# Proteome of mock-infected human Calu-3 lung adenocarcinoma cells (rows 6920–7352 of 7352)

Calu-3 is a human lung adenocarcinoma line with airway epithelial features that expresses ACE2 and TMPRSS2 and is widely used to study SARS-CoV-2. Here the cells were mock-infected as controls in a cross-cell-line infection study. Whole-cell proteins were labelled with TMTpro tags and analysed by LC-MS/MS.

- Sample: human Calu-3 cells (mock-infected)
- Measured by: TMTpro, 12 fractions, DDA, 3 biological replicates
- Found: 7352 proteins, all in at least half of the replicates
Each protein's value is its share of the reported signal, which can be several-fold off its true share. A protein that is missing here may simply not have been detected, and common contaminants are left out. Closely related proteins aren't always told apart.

gene name	amount (ppm)
ARR3	0.98
INO80D	0.97
IRF6	0.97
IRS1	0.97
IRX2	0.97
STK16	0.97
PTPN21	0.97
MLST8	0.97
TUBA8	0.97
PANK2	0.97
PPP3CC	0.96
MED7	0.96
SDCBP2	0.95
MEX3C	0.95
RBL1	0.95
CDT1	0.95
NTN4	0.94
C3orf33	0.94
DESI2	0.94
TNFAIP1	0.94
KPNA5	0.93
TBCEL	0.93
MECOM	0.93
TCEAL1	0.93
ZNF66	0.93
SNX11	0.93
PIBF1	0.93
MINDY1	0.92
TECPR2	0.92
TBC1D12	0.92
SLC29A3	0.91
NAA38	0.91
KLHL25	0.91
CALR3	0.91
ATP2A1	0.91
NBEA	0.91
CLN8	0.91
PITX2	0.91
TMEM129	0.91
MREG	0.91
USP43	0.9
LRRC8B	0.9
OIP5	0.9
GEN1	0.9
ITM2C	0.89
MRPS18C	0.89
SHROOM1	0.89
ACHE	0.89
SOX2	0.88
PROX1	0.88
ACVR1B	0.88
TUBGCP6	0.88
JADE3	0.87
CHST12	0.87
BRSK2	0.86
TNKS	0.86
PLEKHG4	0.86
SMCR8	0.86
FAM193B	0.86
AP4B1	0.86
MAP3K11	0.85
RBM4B	0.84
KRCC1	0.84
RAB2B	0.84
GFOD2	0.84
MUS81	0.83
ZFYVE26	0.83
CSNK1G1	0.83
ZBTB24	0.83
TTC31	0.83
CSPP1	0.82
PCBP4	0.82
ING4	0.82
RASSF8	0.82
KCTD3	0.82
FBXO30	0.82
SPTB	0.81
ALKBH4	0.81
BLOC1S6	0.81
HEMK2	0.81
TYMP	0.8
TNIP2	0.8
IKZF2	0.8
AGR3	0.8
HAAO	0.8
ALKBH3	0.8
PPFIA3	0.8
SEMA5A	0.8
RAB11FIP4	0.79
ZNRF2	0.79
CPTP	0.79
YOD1	0.79
PPP1R12B	0.79
ANKS3	0.79
CLSPN	0.79
PRR3	0.78
LIPE	0.78
IKBKB	0.78
GCNT2	0.77
ZFYVE1	0.77
PWWP2B	0.77
ABCG2	0.77
CDKN1B	0.77
TMEM128	0.77
SLBP	0.77
CFAP36	0.77
CARD10	0.76
KCTD12	0.76
RSAD1	0.76
BPGM	0.76
FBXL8	0.76
DUS1L	0.75
DXO	0.75
TMCO6	0.75
ALKBH8	0.75
ECM1	0.75
P3H2	0.75
CDK19	0.74
FABP3	0.74
RPGRIP1L	0.74
DCAF15	0.74
SNAPC4	0.74
PCSK5	0.74
TMC7	0.74
EIF4EBP1	0.74
CDC6	0.74
PTK6	0.73
TICRR	0.73
PAGE4	0.73
FURIN	0.73
SACS	0.73
NAPB	0.72
PCYT1B	0.72
PSEN2	0.72
NCKAP5L	0.72
CBLB	0.71
ELL2	0.71
PLEKHA8	0.71
SYNE4	0.71
RPAP2	0.7
DONSON	0.7
TRMT11	0.7
ZNF816	0.7
FBXL6	0.69
SH3BP5	0.68
KLHL42	0.68
SASH1	0.68
BLOC1S4	0.68
UBXN2B	0.68
MIS18A	0.68
SIX4	0.68
ALDH3B1	0.68
AFF1	0.67
MCL1	0.67
DUSP9	0.67
ZMAT5	0.67
ULK3	0.67
NEURL4	0.67
CDC42EP3	0.67
ANKS4B	0.67
NSUN6	0.66
OLFML3	0.66
DOK4	0.66
EZH1	0.66
MTR	0.66
KDM5C	0.66
INSR	0.65
RBL2	0.65
POC1A	0.65
NAB1	0.65
PTPRD	0.65
RIC1	0.65
PLCD1	0.64
RAP1GAP2	0.64
STYK1	0.64
PRMT6	0.64
WNK2	0.64
SCGB2A1	0.64
ZER1	0.64
PTPN9	0.64
PTPRA	0.64
NEFM	0.63
SH3RF1	0.63
WDR53	0.63
FERRY3	0.63
TEPSIN	0.63
ADAM15	0.63
DENND6A	0.62
ASGR2	0.62
ZNF174	0.62
LRIG1	0.62
PTPRH	0.62
PEAK1	0.62
SLC25A21	0.61
MX2	0.61
UBL3	0.61
SDCCAG8	0.6
EPG5	0.6
MOB3A	0.6
OTUD7A	0.6
NEBL	0.6
DENND2B	0.6
MYL6B	0.59
WASH6P	0.59
TMEM132A	0.59
DHX40	0.59
LDHD	0.59
PRKD1	0.59
RILP	0.58
SNX19	0.58
RND3	0.58
RGPD1	0.58
SLC2A2	0.58
SZT2	0.57
PGPEP1	0.57
STK25	0.57
RFTN1	0.57
DISC1	0.57
KCTD21	0.56
DES	0.56
YY1AP1	0.56
POT1	0.56
CEP78	0.55
PTOV1	0.55
ELP4	0.55
VGLL4	0.55
CAND2	0.54
TMEM106C	0.53
AXIN1	0.53
HYI	0.53
CNOT8	0.52
TMEM143	0.52
PRMT9	0.52
NEDD9	0.51
STON2	0.51
CCDC57	0.51
POLG2	0.51
SMYD4	0.51
NCALD	0.51
HEXIM2	0.51
ALS2	0.5
ZNF316	0.5
ZNF141	0.5
CHI3L1	0.5
TOP1MT	0.5
FGFR4	0.49
SECISBP2L	0.49
CDK10	0.48
AKR7A3	0.48
CST4	0.48
CLIC5	0.48
NARF	0.48
NTAN1	0.48
HAUS5	0.48
ZSWIM8	0.48
SKI	0.48
GSTA1	0.47
USP9Y	0.47
MUTYH	0.46
TMCC1	0.46
CSNK1G2	0.46
PMM1	0.46
PKIB	0.46
MGAM2	0.45
UXT	0.45
KIF13A	0.45
PNPLA4	0.45
DTWD2	0.45
MBD6	0.45
IMPACT	0.44
DCUN1D2	0.44
PDE3B	0.44
AKT3	0.44
KBTBD11	0.44
E4F1	0.43
SEPHS2	0.43
MED11	0.43
SIRT6	0.43
SLC50A1	0.42
GLTPD2	0.42
SPOP	0.42
ICE1	0.42
LENG9	0.42
GNAO1	0.42
HCFC2	0.41
MGAT4A	0.41
SHROOM4	0.41
RAB11FIP2	0.41
CPQ	0.4
FMNL3	0.4
HERPUD2	0.4
CLK4	0.39
ZNF503	0.39
LAGE3	0.39
KIAA0930	0.39
DISP2	0.38
NFKBIE	0.38
TRAF6	0.38
SPHK2	0.38
ATL1	0.37
SAC3D1	0.37
FUOM	0.37
DBNDD1	0.37
ATG101	0.37
RNF138	0.37
ICA1	0.37
IQCJ-SCHIP1	0.36
TAB3	0.35
KIF2B	0.35
KDM5D	0.35
UBXN8	0.34
RTL8A	0.34
HAUS2	0.34
PPP3CB	0.34
SEMA4G	0.34
UBL7	0.34
CRTC3	0.33
MCM8	0.33
MSL3B	0.33
DCLRE1A	0.32
ZNF362	0.32
FHL1	0.32
SLC4A8	0.32
IFT52	0.32
GATM	0.31
NPHP3	0.31
GPN2	0.31
FPGT	0.31
ATP1A2	0.31
JMY	0.3
PHLPP1	0.29
GPSM1	0.28
CCDC174	0.27
MYL3	0.27
ANKIB1	0.27
KATNIP	0.27
IPMK	0.26
SMAD1	0.26
SECISBP2	0.26
PBX2	0.26
SNAPC5	0.26
MTCL3	0.25
CTDNEP1	0.25
PRKAB2	0.24
CBFA2T2	0.24
KCTD2	0.24
RPP25L	0.24
ACTBL2	0.24
TARS3	0.24
MAF1	0.23
SH3TC2	0.23
DYNC2I2	0.23
EEF1A1P5	0.23
CUEDC1	0.23
ZMIZ1	0.22
MTFR2	0.22
MAST1	0.22
KIF18A	0.22
CERS5	0.22
EPHB3	0.21
RPS6KC1	0.21
GASK1B	0.21
LEF1	0.21
KDELR1	0.2
PRTG	0.2
LGALS7	0.19
TAGLN3	0.19
ARHGEF35	0.19
RGP1	0.18
HECW2	0.18
PTAR1	0.18
BRAF	0.18
LTO1	0.17
TNFRSF10A	0.17
BCL7A	0.17
LATS1	0.17
MFSD6	0.17
EFR3B	0.17
CNNM2	0.16
PBX1	0.16
NCOA1	0.16
CHD5	0.15
HEATR6	0.15
PRDM15	0.15
MYH4	0.15
TFEB	0.15
PIAS2	0.14
PCDHGA9	0.14
DPF1	0.14
UQCRFS1P1	0.14
CNOT6	0.13
ANKRD12	0.13
CA12	0.12
PPP1R13B	0.12
POTEF	0.12
PARD6A	0.12
DDX11	0.11
VPS54	0.11
CDK8	0.11
VSNL1	0.11
OSBP2	0.11
ALPI	0.1
PLTP	0.1
NDUFAF5	0.099
GMPR	0.099
NXT2	0.096
SH3PXD2A	0.088
PNPLA7	0.088
CFAP410	0.086
MYH11	0.082
PIP5K1C	0.081
KDELR2	0.08
CDIN1	0.078
CEP290	0.072
ABCB4	0.07
RFX3	0.069
PRSS35	0.068
UBE2E3	0.063
ENTPD6	0.062
ARHGAP44	0.06
AK5	0.059
ACSS3	0.054
KLHDC3	0.053
KAT2B	0.052
POTEKP	0.049
CAMK2B	0.046
MVB12B	0.037
AP3B2	0.035
RANBP17	0.028
ARMC5	0.028
TFDP1	0.025
WDR35	0.024
COLGALT2	0.02